**Mus musculus Tlk1 (Serine/threonine-protein kinase tousled-like 1)**

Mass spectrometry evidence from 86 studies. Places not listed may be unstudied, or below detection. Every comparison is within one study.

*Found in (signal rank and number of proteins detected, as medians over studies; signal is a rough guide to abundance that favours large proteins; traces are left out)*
- subcutaneous adipose tissue	rank 1500 of 8700 (1 study)
- visceral adipose tissue	rank 1600 of 8700 (1 study)
- B cells	rank 1900 of 7500 (1 study)
- naive CD4+ T cells	rank 1400 of 3100 (1 study)
- IMG microglial cells	rank 3100 of 7700 (2 studies, 2400 to 3900)
- fetal liver HSPCs	rank 2200 of 3800 (1 study)
- striatum	rank 3500 of 8300 (2 studies, 3000 to 4100)
- Th2 cells	rank 3300 of 7100 (1 study)
- activated CD4+ T cells	rank 2600 of 4600 (2 studies, 2000 to 3300)
- embryo head	rank 3400 of 7400 (1 study)
- bone marrow inflammatory monocytes	rank 3200 of 6700 (1 study)
- forebrain excitatory neurons	rank 2800 of 4700 (1 study)
- retinal progenitor cells	rank 2800 of 4700 (1 study)
- lymph node T cells	rank 3700 of 7000 (1 study)
- head	rank 3400 of 5800 (1 study)
- embryonic fibroblasts	rank 3900 of 7600 (2 studies, 3100 to 4800)
- brain	rank 4400 of 9700 (2 studies, 3800 to 5000)
- spermatogonia	rank 3900 of 7300 (1 study)
- embryonic stem cells	rank 3600 of 6000 (6 studies, 2000 to 4800)
- cortical GFP-negative cells	rank 3200 of 4700 (1 study)
- marginal zone B cells	rank 3300 of 4900 (1 study)
- splenic marginal zone B cells	rank 3300 of 4900 (1 study)
- B16-F10 cells	rank 4000 of 7400 (1 study)
- lung	rank 4400 of 8800 (2 studies, 3800 to 5100)
- CD4+ T cells	rank 4000 of 7100 (5 studies, 2600 to 4600)
- ML-1 cells	rank 4000 of 7100 (1 study)
- round spermatids	rank 4000 of 7000 (1 study)
- spermatocytes	rank 4000 of 7000 (1 study)
- T cells	rank 3800 of 6100 (1 study)
- liver	rank 5000 of 11000 (1 study)
- pancreatic epithelial cells	rank 3700 of 5400 (1 study)
- kidney	rank 5200 of 11000 (1 study)
- pluripotent stem cells	rank 4200 of 7000 (1 study)
- CD8+ T cells	rank 4200 of 6700 (6 studies, 2900 to 4700)
- spleen	rank 4700 of 8300 (2 studies, 4600 to 4800)
- thymus	rank 4600 of 7900 (2 studies, 4300 to 5000)
- intestinal epithelial cells	rank 4400 of 7300 (1 study)
- immortalized bone marrow-derived macrophages	rank 4200 of 6300 (1 study)
- somites	rank 4500 of 7500 (1 study)
- embryo	rank 4000 of 5700 (1 study)
- anterior presomitic mesoderm	rank 4600 of 7500 (1 study)
- posterior presomitic mesoderm	rank 4600 of 7400 (1 study)
- activated B cells	rank 4900 of 7800 (2 studies, 4900 to 5000)
- blood progenitor cells	rank 5100 of 8300 (1 study)
- microglia	rank 4800 of 7000 (3 studies, 930 to 6600)
- retina	rank 5000 of 7300 (1 study)
- spinal cord stem cell cultures	rank 5200 of 7700 (1 study)
- colon epithelial cells	rank 5300 of 7700 (1 study)
- MIN6 cells	rank 5600 of 8300 (1 study)
- spinal cord macrophages	rank 5700 of 8400 (1 study)
- testis	rank 6000 of 8900 (2 studies, 4900 to 7000)
- glomeruli	rank 6500 of 9700 (1 study)

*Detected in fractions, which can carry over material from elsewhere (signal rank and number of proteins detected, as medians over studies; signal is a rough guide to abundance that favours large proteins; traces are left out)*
- embryonic stem cells, chromatin	rank 2200 of 7900 (1 study)

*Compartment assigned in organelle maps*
- nuclear chromatin	E14TG2a cells
- chromatin	E14TG2a cells

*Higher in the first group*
- activated vs naive [primary B cells from mouse lymph nodes]: 1.7× (n=3)
- anti-CD40 + IL-4 (40 h) vs naive [B cells purified from lymph nodes of adult C57BL/6 mice]: 1.7× (n=3)
- anti-IgM (40 h) vs naive [B cells purified from lymph nodes of adult C57BL/6 mice]: 1.7× (n=3)
- anti-IgM + anti-CD40 + IL-4 (40 h) vs naive [B cells purified from lymph nodes of adult C57BL/6 mice]: 1.7× (n=3)
- anti-IgM + IL-4 (40 h) vs naive [B cells purified from lymph nodes of adult C57BL/6 mice]: 2× (n=3)
- CD3/CD28 stimulation for 48 h vs not stimulated, Foxk1 knockout [CD8+ T cells from wild-type mice]: 2× (n=4)
- 48 h vs 0 h [mouse embryonic stem cell-derived gastruloids]: 2.2× (n=3)
- 72 h vs 0 h [mouse embryonic stem cell-derived gastruloids]: 1.8× (n=3)
- 96 h vs 0 h [mouse embryonic stem cell-derived gastruloids]: 1.9× (n=3)
- 120 h vs 0 h [mouse embryonic stem cell-derived gastruloids]: 1.7× (n=3)
- Pam3CSK4 (100 ng/mL, 6 h) vs untreated [immortalized bone-marrow-derived macrophages from mice]: 1.8× (n=3)
- Pam3CSK4 priming then transfected Kdo2-lipid A vs untreated [immortalized bone-marrow-derived macrophages from mice]: 2.1× (n=3)
- Pam3CSK4 priming then transfected lipid IVa vs untreated [immortalized bone-marrow-derived macrophages from mice]: 2.1× (n=3)
- tirapazamine-resistant subline (kept in 5 µM tirapazamine) vs parental line [mouse MH22a hepatoma cells]: 1.3× (n=3)
- zileuton vs vehicle gel, both with imiquimod [back skin of adult mice]: 2.2× (n=6)
- cligosiban vs vehicle gel, both with imiquimod [back skin of adult mice]: 1.8× (n=6)

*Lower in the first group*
- Myc knockout vs control [splenic follicular B cells from mice, sorted and activated in culture with anti-IgM and IL-4 for 24 h]: 1.6× (n=3)
- Compound 27 Elovl1 inhibitor (5 days) vs vehicle [cytoplasmic fraction of bone marrow cells from INR leukemic mice co-cultured with bone marrow endothelial cells]: 1.6× (n=3)
- Compound 27 Elovl1 inhibitor (7 days) vs vehicle [membrane fraction of bone marrow cells from INR leukemic mice co-cultured with bone marrow endothelial cells]: 1.8× (n=3)
- wild-type C. rodentium-attached cells (6 dpi) vs uninfected [EpCAM+ colonic epithelial cells sorted from distal colon of C57BL/6 mice]: 1.6× (n=3)
- CRM12 C. rodentium-attached cells (6 dpi) vs uninfected [EpCAM+ colonic epithelial cells sorted from distal colon of C57BL/6 mice]: 1.3× (n=3)
- C. rodentium-attached vs non-attached cells, wild-type infection at 6 dpi [EpCAM+ colonic epithelial cells sorted from distal colon of C57BL/6 mice]: 1.5× (n=3)
- Usp30 knockout vs wild type, IL-2 maintained [in vitro activated cytotoxic T lymphocytes from mouse, maintained in IL-2]: 1.6× (n=4)
- postnatal day 5 vs day 2 [oocytes isolated from mouse ovaries]: 2.3× (n=6)
- imiquimod with vehicle gel vs vehicle gel only [back skin of adult mice]: 3× (n=6)
- 4 weeks vs 1 week of age [spleen of C57BL/6J mice]: 1.7× (n=10)
- 8 weeks vs 4 weeks of age [spleen of C57BL/6J mice]: 1.6× (n=10)

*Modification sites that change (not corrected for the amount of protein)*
- S134 phosphorylation (Q8C0V0): JAK2 V617F vs wild-type JAK2, both untreated [mouse Ba/F3 pro-B cells expressing JAK2]: quantified only in WT untreated (n=4)
- S134 phosphorylation (Q8C0V0): EPO vs untreated, wild-type JAK2 [mouse Ba/F3 pro-B cells expressing JAK2]: quantified only in WT untreated (n=4)
- S188 phosphorylation (Q8C0V0): EPO vs untreated, wild-type JAK2 [mouse Ba/F3 pro-B cells expressing JAK2]: quantified only in WT EPO (n=4)
- S190 phosphorylation (Q8C0V0): EPO vs untreated, wild-type JAK2 [mouse Ba/F3 pro-B cells expressing JAK2]: quantified only in WT EPO (n=4)
- S20 phosphorylation (Q8C0V0): quizartinib (24 h) vs untreated [mouse Ba/F3 cells expressing FLT3-ITD with the insertion in the juxtamembrane domain]: 1.8× higher (n=4)
- S22 phosphorylation (Q8C0V0): ruxolitinib and EPO vs EPO alone, wild-type JAK2 [mouse Ba/F3 pro-B cells expressing JAK2]: 2.6× higher (n=4)
- S22 phosphorylation (Q8C0V0): quizartinib (24 h) vs untreated [mouse Ba/F3 cells expressing FLT3-ITD with the insertion in the juxtamembrane domain]: 1.7× higher (n=4)
- S22 phosphorylation (Q8C0V0): day 3 vs day 1 after plating, Erk1 R84H [mouse NIH3T3 cell clones stably expressing human Erk1]: 2.1× lower (n=3)
- S22 phosphorylation (Q8C0V0): BVD-523 vs no inhibitor, Erk1 R84S, day 3 [mouse NIH3T3 cell clones stably expressing human Erk1]: 2× lower (n=3)
- S74 phosphorylation (Q8C0V0): HBSS starvation (1 h) vs fed DMEM, in ULK1-re-expressing cells [ULK1/ULK2 double knockout mouse embryonic fibroblasts]: 2.1× higher (n=5)
- S77 phosphorylation (Q8C0V0): HBSS starvation (1 h) vs fed DMEM, in ULK1-re-expressing cells [ULK1/ULK2 double knockout mouse embryonic fibroblasts]: 2.2× higher (n=5)
- S77 phosphorylation (Q8C0V0): 4OHT induction of cRAF-ErT2 (2 h) vs non-induced, both with DMSO [Erk1-knockout, Erk2-null mouse embryonic stem cells expressing analogue-sensitive Erk2 Q103A and inducible cRAF-ErT2]: 1.6× lower (n=3)
- S77 phosphorylation (UID193861): 1 Gy X-rays vs unirradiated, 5 min after irradiation [mouse IB10 embryonic stem cells]: 2.2× higher (n=6)
- S80 phosphorylation (UID123148): 1 Gy X-rays vs unirradiated, 5 min after irradiation [mouse IB10 embryonic stem cells]: 1.9× higher (n=6)
- S82 phosphorylation (UID123149): 1 Gy X-rays vs unirradiated, 5 min after irradiation [mouse IB10 embryonic stem cells]: 2.1× higher (n=6)
- S93 phosphorylation (Q8C0V0): ruxolitinib and EPO vs EPO alone, wild-type JAK2 [mouse Ba/F3 pro-B cells expressing JAK2]: 2.3× higher (n=4)
- S94 phosphorylation (Q8C0V0): Ybx1 shRNA knockdown vs non-targeting shRNA [mouse Ba/F3 pro-B cells expressing JAK2 V617F]: 3.9× higher (n=4)
- S97 phosphorylation (Q8C0V0): ruxolitinib and EPO vs EPO alone, wild-type JAK2 [mouse Ba/F3 pro-B cells expressing JAK2]: 2.1× higher (n=4)
- T21 phosphorylation (Q8C0V0): ruxolitinib and EPO vs EPO alone, wild-type JAK2 [mouse Ba/F3 pro-B cells expressing JAK2]: quantified only in WT RUX+EPO (n=4)
- T38 phosphorylation (Q8C0V0): Fgfr2 lacking exon 18 overexpression vs GFP [mouse NMuMG mammary epithelial cells stably expressing the indicated construct]: quantified only in GFP control (n=4)
- T72 phosphorylation (UID210157): 1 Gy X-rays vs unirradiated, 5 min after irradiation [mouse IB10 embryonic stem cells]: 2.1× higher (n=6)
- T78 phosphorylation (Q8C0V0): 4OHT induction of cRAF-ErT2 (2 h) vs non-induced, both with DMSO [Erk1-knockout, Erk2-null mouse embryonic stem cells expressing analogue-sensitive Erk2 Q103A and inducible cRAF-ErT2]: 2× lower (n=3)